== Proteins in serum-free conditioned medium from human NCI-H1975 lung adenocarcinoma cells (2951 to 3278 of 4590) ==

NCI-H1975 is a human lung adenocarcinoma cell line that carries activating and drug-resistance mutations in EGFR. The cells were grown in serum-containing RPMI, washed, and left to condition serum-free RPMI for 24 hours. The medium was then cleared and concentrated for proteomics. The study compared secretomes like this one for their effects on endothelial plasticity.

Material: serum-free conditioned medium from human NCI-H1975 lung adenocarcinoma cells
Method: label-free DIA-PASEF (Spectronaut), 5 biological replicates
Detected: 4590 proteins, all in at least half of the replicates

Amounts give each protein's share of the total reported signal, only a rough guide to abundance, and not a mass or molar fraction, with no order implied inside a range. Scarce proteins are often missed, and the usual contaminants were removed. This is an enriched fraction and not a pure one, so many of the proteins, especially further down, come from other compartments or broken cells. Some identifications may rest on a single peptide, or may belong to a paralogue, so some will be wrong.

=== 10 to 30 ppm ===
AACS (Acetoacetyl-CoA synthetase): usual location: cytoplasm and cytosol; AAMDC (Mth938 domain-containing protein): usual location: cytoplasm; ACAN (Aggrecan core protein): usual location: secreted and extracellular space; ACCS (1-aminocyclopropane-1-carboxylate synthase-like protein 1); ACP2 (Lysosomal acid phosphatase): usual location: lysosome; ACSS2 (Acetyl-coenzyme A synthetase, cytoplasmic): usual location: cytoplasm and cytosol; ACTR10 (Actin-related protein 10): usual location: cytoplasm and cytoskeleton; ADAMTSL4 (ADAMTS-like protein 4): usual location: secreted and extracellular space.
ADGRG1 (Adhesion G-protein coupled receptor G1): usual location: cell membrane and secreted; AGTRAP (Type-1 angiotensin II receptor-associated protein): usual location: endoplasmic reticulum and Golgi; AKAP13 (A-kinase anchor protein 13): usual location: cytoplasm and cytosol; ALDOB (Fructose-bisphosphate aldolase B): usual location: cytoplasm and cytosol; ANK3 (Ankyrin-3): usual location: cytoplasm and cytoskeleton; ANKRD13A (Ankyrin repeat domain-containing protein 13A): usual location: cell membrane and late endosome; AP1S2 (AP-1 complex subunit sigma-2): usual location: Golgi and cytoplasmic vesicle membrane; ARFGEF1 (Brefeldin A-inhibited guanine nucleotide-exchange protein 1): usual location: cytoplasm and perinuclear region.
ARFGEF2 (Brefeldin A-inhibited guanine nucleotide-exchange protein 2): usual location: cytoplasm and membrane; ARHGEF18 (Rho guanine nucleotide exchange factor 18): usual location: cytoplasm and cytoskeleton; ARIH2 (E3 ubiquitin-protein ligase ARIH2): usual location: nucleus and cytoplasm; ARL1 (ADP-ribosylation factor-like protein 1): usual location: Golgi and membrane; ARL2BP (ADP-ribosylation factor-like protein 2-binding protein): usual location: cytoplasm and mitochondrion; ARL3 (ADP-ribosylation factor-like protein 3): usual location: Golgi and cytoplasm; ARMC8 (Armadillo repeat-containing protein 8): usual location: nucleus and cytoplasm; ASPH (Aspartyl/asparaginyl beta-hydroxylase): usual location: endoplasmic reticulum and sarcoplasmic reticulum membrane.
ATG5 (Autophagy protein 5): usual location: cytoplasm and preautophagosomal structure membrane; ATL3 (Atlastin-3): usual location: endoplasmic reticulum; ATP2A2 (Sarcoplasmic/endoplasmic reticulum calcium ATPase 2): usual location: endoplasmic reticulum and sarcoplasmic reticulum membrane; ATP5IF1 (ATPase inhibitor, mitochondrial): usual location: mitochondrion; ATP5PF (ATP synthase peripheral stalk subunit F6, mitochondrial): usual location: mitochondrion; ATP5PO (ATP synthase peripheral stalk subunit OSCP, mitochondrial): usual location: mitochondrion; ATP6V1H (V-type proton ATPase subunit H): usual location: cytoplasmic vesicle and clathrin-coated vesicle membrane; BCL10 (B-cell lymphoma/leukemia 10): usual location: cytoplasm and perinuclear region.
BIN1 (Myc box-dependent-interacting protein 1): usual location: nucleus and cytoplasm; BRAT1 (Integrator complex assembly factor BRAT1): usual location: nucleus and cytoplasm; C1GALT1C1 (C1GALT1-specific chaperone 1): usual location: membrane; C2orf76 (UPF0538 protein C2orf76); CACNA2D1 (Voltage-dependent calcium channel subunit alpha-2/delta-1): usual location: membrane and cell membrane; CAMSAP1 (Calmodulin-regulated spectrin-associated protein 1): usual location: cytoplasm and cytoskeleton; CAP2 (Adenylyl cyclase-associated protein 2): usual location: cell membrane; CBL (E3 ubiquitin-protein ligase CBL): usual location: cytoplasm and cell membrane.
CCDC22 (Coiled-coil domain-containing protein 22): usual location: endosome and cytoplasm; CCDC91 (Coiled-coil domain-containing protein 91): usual location: membrane and Golgi; CCDC93 (Coiled-coil domain-containing protein 93): usual location: early endosome; CD276 (CD276 antigen): usual location: membrane; CDC42SE2 (CDC42 small effector protein 2): usual location: cytoplasm and cytoskeleton; CDC73 (Parafibromin): usual location: nucleus; CDH11 (Cadherin-11): usual location: cell membrane; CDK5 (Cyclin-dependent kinase 5): usual location: cytoplasm and nucleus.
CELSR2 (Cadherin EGF LAG seven-pass G-type receptor 2): usual location: cell membrane; CENPV (Centromere protein V): usual location: chromosome and centromere; CEP97 (Centrosomal protein of 97 kDa): usual location: cytoplasm and cytoskeleton; CFDP1 (Craniofacial development protein 1): usual location: chromosome and centromere; CFH (Complement factor H): usual location: secreted; CHCHD5 (Coiled-coil-helix-coiled-coil-helix domain-containing protein 5): usual location: mitochondrion; CHD1L (Chromodomain-helicase-DNA-binding protein 1-like): usual location: nucleus and chromosome; CHM (Rab proteins geranylgeranyltransferase component A 1): usual location: cytoplasm and cytosol.
CHP1 (Calcineurin B homologous protein 1): usual location: nucleus and cytoplasm; CHST12 (Carbohydrate sulfotransferase 12): usual location: Golgi; CHURC1 (Protein Churchill); CIAO2A (Cytosolic iron-sulfur assembly component 2A): usual location: cytoplasm; CIB1 (Calcium and integrin-binding protein 1): usual location: membrane and cell membrane; CIP2A (Protein CIP2A): usual location: cytoplasm and chromosome; CLASP1 (CLIP-associating protein 1): usual location: cytoplasm and cytoskeleton; CLEC11A (C-type lectin domain family 11 member A): usual location: cytoplasm and secreted.
CLIP2 (CAP-Gly domain-containing linker protein 2): usual location: cytoplasm and cytoskeleton; CLMN (Calmin): usual location: membrane; COCH (Cochlin): usual location: secreted and extracellular space; COG4 (Conserved oligomeric Golgi complex subunit 4): usual location: cytoplasm and cytosol; COMMD5 (COMM domain-containing protein 5): usual location: cytoplasm and nucleus; CREG1 (Protein CREG1): usual location: secreted; CTNNBIP1 (Beta-catenin-interacting protein 1): usual location: cytoplasm and nucleus; CTU2 (Cytoplasmic tRNA 2-thiolation protein 2): usual location: cytoplasm.
CUL3 (Cullin-3): usual location: nucleus and Golgi; CWF19L1 (CWF19-like protein 1); DCBLD1 (Discoidin, CUB and LCCL domain-containing protein 1): usual location: membrane; DDI2 (Protein DDI1 homolog 2): usual location: cytoplasm and cytosol; DDOST (Dolichyl-diphosphooligosaccharide--protein glycosyltransferase 48 kDa subunit): usual location: endoplasmic reticulum; DEK (Protein DEK): usual location: nucleus; DHX29 (ATP-dependent RNA helicase DHX29): usual location: cytoplasm; DLG3 (Disks large homolog 3).
DOHH (Deoxyhypusine hydroxylase); DPH2 (2-(3-amino-3-carboxypropyl)histidine synthase subunit 2); DPYSL3 (Dihydropyrimidinase-related protein 3): usual location: cytoplasm and cell projection; DUS3L (tRNA-dihydrouridine(47) synthase [NAD(P)(+)]-like); DVL2 (Segment polarity protein dishevelled homolog DVL-2): usual location: cell membrane and cytoplasm; EFNB3 (Ephrin-B3): usual location: membrane; EIF2B4 (Translation initiation factor eIF2B subunit delta): usual location: cytoplasm and cytosol; ELMO3 (Engulfment and cell motility protein 3): usual location: cytoplasm.
ELP3 (Elongator complex protein 3): usual location: cytoplasm and nucleus; ENPP2 (Autotaxin): usual location: secreted; ESYT2 (Extended synaptotagmin-2): usual location: cell membrane and endoplasmic reticulum; ETHE1 (Persulfide dioxygenase ETHE1, mitochondrial): usual location: cytoplasm and nucleus; EXOC7 (Exocyst complex component 7): usual location: cytoplasm and cytosol; EXOSC10 (Exosome complex component 10): usual location: cytoplasm and nucleus; EXOSC6 (Exosome complex component MTR3): usual location: cytoplasm and nucleus; FAF2 (FAS-associated factor 2): usual location: cytoplasm and lipid droplet.
FAM120A (Constitutive coactivator of PPAR-gamma-like protein 1): usual location: cytoplasm and cell membrane; FBN2 (Fibrillin-2): usual location: secreted and extracellular space; FBXO22 (F-box only protein 22): usual location: cytoplasm and nucleus; FBXO9 (F-box only protein 9): usual location: cytoplasm; FLVCR1 (Choline/ethanolamine transporter FLVCR1): usual location: cell membrane and mitochondrion; FNBP1 (Formin-binding protein 1): usual location: cytoplasm and cytoskeleton; FRAS1 (Extracellular matrix organizing protein FRAS1): usual location: cell membrane; GOLGA5 (Golgin subfamily A member 5): usual location: Golgi.
GOPC (Golgi-associated PDZ and coiled-coil motif-containing protein): usual location: cytoplasm and Golgi; GPD1L (Glycerol-3-phosphate dehydrogenase 1-like protein): usual location: cytoplasm; GPRIN1 (G protein-regulated inducer of neurite outgrowth 1): usual location: cell membrane and cell projection; GSK3B (Glycogen synthase kinase-3 beta): usual location: cytoplasm and nucleus; GTF2F2 (General transcription factor IIF subunit 2): usual location: nucleus; H1-0 (Histone H1.0): usual location: nucleus and chromosome; HADHB (Trifunctional enzyme subunit beta, mitochondrial): usual location: mitochondrion and endoplasmic reticulum; HGH1 (Protein HGH1 homolog).
HMGN1 (Non-histone chromosomal protein HMG-14): usual location: nucleus and cytoplasm; HMGN4 (High mobility group nucleosome-binding domain-containing protein 4): usual location: nucleus; HMGN5 (High mobility group nucleosome-binding domain-containing protein 5): usual location: nucleus; HNRNPA0 (Heterogeneous nuclear ribonucleoprotein A0): usual location: nucleus; HNRNPUL1 (Heterogeneous nuclear ribonucleoprotein U-like protein 1): usual location: nucleus; HPF1 (Histone PARylation factor 1): usual location: chromosome and nucleus; HSF1 (Heat shock factor protein 1): usual location: nucleus and cytoplasm; HTRA3 (Serine protease HTRA3): usual location: secreted.
HYAL1 (Hyaluronidase-1): usual location: secreted and lysosome; IDH3B (Isocitrate dehydrogenase [NAD] subunit beta, mitochondrial): usual location: mitochondrion; IGFBP5 (Insulin-like growth factor-binding protein 5): usual location: secreted and cytoplasm; IKBKG (NF-kappa-B essential modulator): usual location: cytoplasm and nucleus; ILK (Scaffold protein ILK): usual location: cell junction and focal adhesion; INA (Alpha-internexin); INPPL1 (Phosphatidylinositol 3,4,5-trisphosphate 5-phosphatase 2): usual location: cytoplasm and cytosol; ISCA1 (Iron-sulfur cluster assembly 1 homolog, mitochondrial): usual location: mitochondrion.
ISCU (Iron-sulfur cluster assembly enzyme ISCU): usual location: mitochondrion and cytoplasm; ITGB3 (Integrin beta-3): usual location: cell membrane and cell projection; ITGB5 (Integrin beta-5): usual location: cell membrane; KIF11 (Kinesin-like protein KIF11): usual location: cytoplasm and cytoskeleton; KIF2A (Kinesin-like protein KIF2A): usual location: cytoplasm and cytoskeleton; KIF4A (Chromosome-associated kinesin KIF4A): usual location: nucleus and cytoplasm; KITLG (Kit ligand): usual location: cell membrane and cytoplasm; LAMA1 (Laminin subunit alpha-1): usual location: secreted and extracellular space.
LANCL2 (LanC-like protein 2): usual location: nucleus and cytoplasm; LARP4 (La-related protein 4): usual location: cytoplasm and stress granule; LRATD2 (Protein LRATD2); LRP5 (Low-density lipoprotein receptor-related protein 5): usual location: membrane and endoplasmic reticulum; LRP6 (Low-density lipoprotein receptor-related protein 6): usual location: cell membrane and endoplasmic reticulum; LRPAP1 (Alpha-2-macroglobulin receptor-associated protein): usual location: rough endoplasmic reticulum lumen and endoplasmic reticulum; LRSAM1 (E3 ubiquitin-protein ligase LRSAM1): usual location: cytoplasm; MAGED2 (Melanoma-associated antigen D2).
MANEAL (Glycoprotein endo-alpha-1,2-mannosidase-like protein): usual location: Golgi; MAP7 (Ensconsin): usual location: cytoplasm and perinuclear region; MASP1 (Mannan-binding lectin serine protease 1): usual location: secreted; MECR (Enoyl-[acyl-carrier-protein] reductase, mitochondrial): usual location: mitochondrion and cytoplasm; METTL1 (tRNA (guanine-N(7)-)-methyltransferase): usual location: nucleus; METTL5 (rRNA N(6)-adenosine-methyltransferase METTL5): usual location: nucleus and presynapse; MGST1 (Microsomal glutathione S-transferase 1): usual location: endoplasmic reticulum and mitochondrion; MICALL1 (MICAL-like protein 1): usual location: recycling endosome membrane and late endosome membrane.
MILR1 (Allergin-1): usual location: cell membrane; MLKL (Mixed lineage kinase domain-like protein): usual location: cytoplasm and cell membrane; MMP15 (Matrix metalloproteinase-15): usual location: membrane; MMS19 (MMS19 nucleotide excision repair protein homolog): usual location: nucleus and cytoplasm; MOV10 (Helicase MOV-10): usual location: cytoplasm and p-body; MRPS28 (Small ribosomal subunit protein bS1m): usual location: mitochondrion; MTHFD1L (Monofunctional C1-tetrahydrofolate synthase, mitochondrial): usual location: mitochondrion; MTMR3 (Phosphatidylinositol-3,5-bisphosphate 3-phosphatase MTMR3): usual location: cytoplasm and cytosol.
MYO6 (Unconventional myosin-VI): usual location: Golgi and nucleus; NCK1 (SH2/SH3 adapter protein NCK1): usual location: cytoplasm and endoplasmic reticulum; NCOA5 (Nuclear receptor coactivator 5): usual location: nucleus; NDRG3 (Protein NDRG3); NEXN (Nexilin): usual location: cytoplasm and cytoskeleton; NFATC2IP (NFATC2-interacting protein): usual location: nucleus and cytoplasm; NFKB2 (Nuclear factor NF-kappa-B p100 subunit): usual location: nucleus and cytoplasm; NHERF2 (Na(+)/H(+) exchange regulatory cofactor NHE-RF2): usual location: endomembrane system and nucleus.
NOL3 (Nucleolar protein 3): usual location: nucleus and nucleolus; NOL6 (Nucleolar protein 6): usual location: nucleus and nucleolus; NOP16 (Nucleolar protein 16): usual location: nucleus and nucleolus; NPTN (Neuroplastin): usual location: cell membrane and postsynaptic density; NRF1 (Nuclear respiratory factor 1): usual location: nucleus; NUDT14 (Uridine diphosphate glucose pyrophosphatase NUDT14): usual location: cytoplasm; NUFIP2 (FMR1-interacting protein NUFIP2): usual location: nucleus and cytoplasm; NUMA1 (Nuclear mitotic apparatus protein 1): usual location: nucleus and nucleoplasm.
NUMB (Protein numb homolog): usual location: cell membrane and endosome membrane; NUP155 (Nuclear pore complex protein Nup155): usual location: nucleus and nuclear pore complex; NUP58 (Nucleoporin p58/p45): usual location: nucleus and nuclear pore complex; NUP98 (Nuclear pore complex protein Nup98-Nup96): usual location: nucleus and nuclear pore complex; NUSAP1 (Nucleolar and spindle-associated protein 1): usual location: cytoplasm and nucleus; OGT (UDP-N-acetylglucosamine--peptide N-acetylglucosaminyltransferase 110 kDa subunit): usual location: nucleus and cytoplasm; OPLAH (5-oxoprolinase): usual location: cytoplasm and cytosol; P4HA2 (Prolyl 4-hydroxylase subunit alpha-2): usual location: endoplasmic reticulum.
PABPC1L (Polyadenylate-binding protein 1-like): usual location: cytoplasm; PARN (Poly(A)-specific ribonuclease PARN): usual location: nucleus and cytoplasm; PAWR (PRKC apoptosis WT1 regulator protein): usual location: cytoplasm and nucleus; PCDHB5 (Protocadherin beta-5): usual location: cell membrane; PDCD10 (Programmed cell death protein 10): usual location: cytoplasm and Golgi; PDCD1LG2 (Programmed cell death 1 ligand 2): usual location: secreted and endomembrane system; PDE5A (cGMP-specific 3',5'-cyclic phosphodiesterase); PDZD11 (PDZ domain-containing protein 11): usual location: secreted and cytoplasm.
PGAM5 (Serine/threonine-protein phosphatase PGAM5, mitochondrial): usual location: mitochondrion; PGRMC1 (Membrane-associated progesterone receptor component 1): usual location: microsome membrane and smooth endoplasmic reticulum membrane; PHLDB2 (Pleckstrin homology-like domain family B member 2): usual location: cytoplasm and cell cortex; PI4KA (Phosphatidylinositol 4-kinase alpha): usual location: cytoplasm and cell membrane; PIH1D1 (PIH1 domain-containing protein 1): usual location: nucleus; PML (Protein PML): usual location: nucleus and nucleoplasm; PODXL (Podocalyxin): usual location: apical cell membrane and cell projection; POLD1 (DNA polymerase delta catalytic subunit): usual location: nucleus.
POLD3 (DNA polymerase delta subunit 3): usual location: cytoplasm and nucleus; POLR1A (DNA-directed RNA polymerase I subunit RPA1): usual location: nucleus and nucleolus; POLR1B (DNA-directed RNA polymerase I subunit RPA2): usual location: nucleus and nucleolus; POLR2B (DNA-directed RNA polymerase II subunit RPB2): usual location: nucleus; POLR2G (DNA-directed RNA polymerase II subunit RPB7): usual location: nucleus; POLR2L (DNA-directed RNA polymerases I, II, and III subunit RPABC5): usual location: nucleus and nucleolus; POLR3C (DNA-directed RNA polymerase III subunit RPC3): usual location: nucleus; POP1 (Ribonucleases P/MRP protein subunit POP1): usual location: nucleus and nucleolus.
PPP1R12C (Protein phosphatase 1 regulatory subunit 12C): usual location: cytoplasm and cytoskeleton; PPP1R2 (Protein phosphatase inhibitor 2); PPP4R2 (Serine/threonine-protein phosphatase 4 regulatory subunit 2): usual location: cytoplasm and cytoskeleton; PPT2 (Lysosomal thioesterase PPT2): usual location: lysosome; PRIM1 (DNA primase small subunit); PRKCI (Protein kinase C iota type): usual location: cytoplasm and membrane; PRPSAP1 (Phosphoribosyl pyrophosphate synthase-associated protein 1); PTGES2 (Prostaglandin E synthase 2): usual location: Golgi and cytoplasm.
PTTG1/PTTG2 (Securin): usual location: cytoplasm and nucleus; PYCR1 (Pyrroline-5-carboxylate reductase 1, mitochondrial): usual location: mitochondrion; PYCR3 (Pyrroline-5-carboxylate reductase 3): usual location: cytoplasm; QPRT (Nicotinate-nucleotide pyrophosphorylase [carboxylating]); QRICH1 (Transcriptional regulator QRICH1): usual location: nucleus and cytoplasm; RAB3GAP2 (Rab3 GTPase-activating protein non-catalytic subunit): usual location: cytoplasm and endoplasmic reticulum; RAB5B (Ras-related protein Rab-5B): usual location: cell membrane and early endosome membrane; RAB6B (Ras-related protein Rab-6B): usual location: Golgi and endoplasmic reticulum.
RABEP1 (Rab GTPase-binding effector protein 1): usual location: cytoplasm and early endosome; RAI14 (Ankycorbin): usual location: cytoplasm and cytoskeleton; RAP1GDS1 (Rap1 GTPase-GDP dissociation stimulator 1): usual location: cytoplasm and cytosol; RBM19 (Probable RNA-binding protein 19): usual location: nucleus and nucleolus; RBM27 (RNA-binding protein 27): usual location: cytoplasm and nucleus; RBM28 (RNA-binding protein 28): usual location: nucleus and nucleolus; RCC1L (RCC1-like G exchanging factor-like protein): usual location: mitochondrion; RDH13 (Retinol dehydrogenase 13): usual location: mitochondrion.
REEP5 (Receptor expression-enhancing protein 5): usual location: endoplasmic reticulum and sarcoplasmic reticulum membrane; RELA (Transcription factor p65): usual location: nucleus and cytoplasm; RHOG (Rho-related GTP-binding protein RhoG): usual location: cell membrane; RIPK1 (Receptor-interacting serine/threonine-protein kinase 1): usual location: cytoplasm and cell membrane; RIPK2 (Receptor-interacting serine/threonine-protein kinase 2): usual location: cytoplasm and cell membrane; RNF181 (E3 ubiquitin-protein ligase RNF181); ROCK1 (Rho-associated protein kinase 1): usual location: cytoplasm and cytoskeleton; RPN1 (Dolichyl-diphosphooligosaccharide--protein glycosyltransferase subunit 1): usual location: endoplasmic reticulum and melanosome.
RPN2 (Dolichyl-diphosphooligosaccharide--protein glycosyltransferase subunit 2): usual location: endoplasmic reticulum; RPP30 (Ribonuclease P protein subunit p30): usual location: nucleus and nucleolus; RPRD1A (Regulation of nuclear pre-mRNA domain-containing protein 1A): usual location: nucleus; RRP7BP/RRP7A (Putative ribosomal RNA-processing protein 7 homolog B); RTN3 (Reticulon-3): usual location: endoplasmic reticulum and Golgi; RXYLT1 (Ribitol-5-phosphate xylosyltransferase 1): usual location: Golgi; SCG2 (Secretogranin-2): usual location: secreted; SERPINI1 (Neuroserpin): usual location: secreted and cytoplasmic vesicle.
SETD3 (Actin-histidine N-methyltransferase): usual location: cytoplasm and nucleus; SGCZ (Zeta-sarcoglycan): usual location: cell membrane and sarcolemma; SH3BP2 (SH3 domain-binding protein 2); SH3GLB2 (Endophilin-B2): usual location: cytoplasm; SHC1 (SHC-transforming protein 1): usual location: cytoplasm and cell junction; SHCBP1 (SHC SH2 domain-binding protein 1): usual location: midbody and cytoplasm; SKIC3 (Superkiller complex protein 3): usual location: cytoplasm and nucleus; SLC16A2 (Monocarboxylate transporter 8): usual location: cell membrane and apical cell membrane.
SLC6A6 (Sodium- and chloride-dependent taurine transporter): usual location: cell membrane; SLIRP (SRA stem-loop-interacting RNA-binding protein, mitochondrial): usual location: mitochondrion and nucleus; SLPI (Antileukoproteinase): usual location: secreted; SMAD3 (Mothers against decapentaplegic homolog 3): usual location: cytoplasm and nucleus; SMARCD2 (SWI/SNF-related matrix-associated actin-dependent regulator of chromatin subfamily D member 2): usual location: nucleus; SMARCE1 (SWI/SNF-related matrix-associated actin-dependent regulator of chromatin subfamily E member 1): usual location: nucleus; SMYD5 (Protein-lysine N-trimethyltransferase SMYD5): usual location: cytoplasm; SP100 (Nuclear autoantigen Sp-100): usual location: nucleus and pml body.
SPATA33 (Spermatogenesis-associated protein 33): usual location: cytoplasm and cytosol; SRPK1 (SRSF protein kinase 1): usual location: cytoplasm and nucleus; SRPRB (Signal recognition particle receptor subunit beta): usual location: endoplasmic reticulum; ST3GAL2 (CMP-N-acetylneuraminate-beta-galactosamide-alpha-2,3-sialyltransferase 2): usual location: Golgi and secreted; STAMBPL1 (AMSH-like protease); STAU1 (Double-stranded RNA-binding protein Staufen homolog 1): usual location: cytoplasm and rough endoplasmic reticulum; STEAP3 (Metalloreductase STEAP3): usual location: endosome membrane; STK10 (Serine/threonine-protein kinase 10): usual location: cell membrane.
STK4 (Serine/threonine-protein kinase 4): usual location: cytoplasm and nucleus; STRN4 (Striatin-4): usual location: cytoplasm; STX6 (Syntaxin-6): usual location: Golgi and recycling endosome membrane; SUGP1 (SURP and G-patch domain-containing protein 1): usual location: nucleus; SUPT5H (Transcription elongation factor SPT5): usual location: nucleus; SUPT6H (Transcription elongation factor SPT6): usual location: nucleus; SYMPK (Symplekin): usual location: cytoplasm and cytoskeleton; TAF15 (TATA-binding protein-associated factor 2N): usual location: nucleus and cytoplasm.
TARBP2 (RISC-loading complex subunit TARBP2): usual location: cytoplasm and perinuclear region; TBC1D24 (TBC1 domain family member 24): usual location: cell membrane and cytoplasm; TBC1D4 (TBC1 domain family member 4): usual location: cytoplasm; TBCC (Tubulin-specific chaperone C): usual location: cytoplasm; TCAF2 (TRPM8 channel-associated factor 2): usual location: cell membrane; THOC2 (THO complex subunit 2): usual location: nucleus and cytoplasm; THUMPD1 (THUMP domain-containing protein 1); TM9SF3 (Transmembrane 9 superfamily member 3): usual location: membrane.
TMEM237 (Transmembrane protein 237): usual location: membrane and cell projection; TOMM20 (Mitochondrial import receptor subunit TOM20 homolog): usual location: mitochondrion; TOX4 (TOX high mobility group box family member 4): usual location: nucleus and chromosome; TPD52L1 (Tumor protein D53); TRA2B (Transformer-2 protein homolog beta): usual location: nucleus; TRAPPC6B (Trafficking protein particle complex subunit 6B): usual location: Golgi and endoplasmic reticulum; TRIM47 (E3 ubiquitin-protein ligase TRIM47): usual location: cytoplasm and nucleus; TRIP4 (Activating signal cointegrator 1): usual location: nucleus and cytoplasm.
TRMT1 (tRNA (guanine(26)-N(2))-dimethyltransferase): usual location: mitochondrion and nucleus; TRMT6 (tRNA (adenine(58)-N(1))-methyltransferase non-catalytic subunit TRM6): usual location: nucleus; TRMT61A (tRNA (adenine(58)-N(1))-methyltransferase catalytic subunit TRMT61A): usual location: nucleus; TSEN15 (tRNA-splicing endonuclease subunit Sen15): usual location: nucleus and nucleolus; TSR2 (Pre-rRNA-processing protein TSR2 homolog); TXLNA (Alpha-taxilin); TXLNG (Gamma-taxilin): usual location: nucleus and cytoplasm; TXNDC9 (Thioredoxin domain-containing protein 9): usual location: cytoplasm and nucleus.
TXNL4A (Thioredoxin-like protein 4A): usual location: nucleus; UBTF (Nucleolar transcription factor 1): usual location: nucleus and nucleolus; UHRF1 (E3 ubiquitin-protein ligase UHRF1): usual location: nucleus; UNC119B (Protein unc-119 homolog B): usual location: cell projection and cilium; UQCRH (Cytochrome b-c1 complex subunit 6, mitochondrial): usual location: mitochondrion; USP11 (Ubiquitin carboxyl-terminal hydrolase 11): usual location: nucleus and cytoplasm; USP24 (Ubiquitin carboxyl-terminal hydrolase 24); USP47 (Ubiquitin carboxyl-terminal hydrolase 47): usual location: cytoplasm.
UTP20 (Small subunit processome component 20 homolog): usual location: nucleus and nucleolus; UTRN (Utrophin): usual location: postsynaptic cell membrane and cytoplasm; VCAM1 (Vascular cell adhesion protein 1): usual location: cell membrane and secreted; VDAC1 (Non-selective voltage-gated ion channel VDAC1): usual location: mitochondrion and cell membrane; VDAC2 (Non-selective voltage-gated ion channel VDAC2): usual location: mitochondrion and membrane; VPS16 (Vacuolar protein sorting-associated protein 16 homolog): usual location: late endosome membrane and lysosome; VRK1 (Serine/threonine-protein kinase VRK1): usual location: nucleus and cytoplasm; WDR13 (WD repeat-containing protein 13): usual location: nucleus.
WDR43 (WD repeat-containing protein 43): usual location: nucleus and nucleolus; WDR82 (WD repeat-containing protein 82): usual location: nucleus and chromosome; XIAP (E3 ubiquitin-protein ligase XIAP): usual location: cytoplasm and nucleus; YTHDF2 (YTH domain-containing family protein 2): usual location: cytoplasm and cytosol; ZC3HC1 (Zinc finger C3HC-type protein 1): usual location: nucleus; ZDHHC5 (Palmitoyltransferase ZDHHC5): usual location: cell membrane and synapse; ZFYVE16 (Zinc finger FYVE domain-containing protein 16): usual location: cytoplasm and early endosome membrane; ZW10 (Centromere/kinetochore protein zw10 homolog): usual location: cytoplasm and endoplasmic reticulum.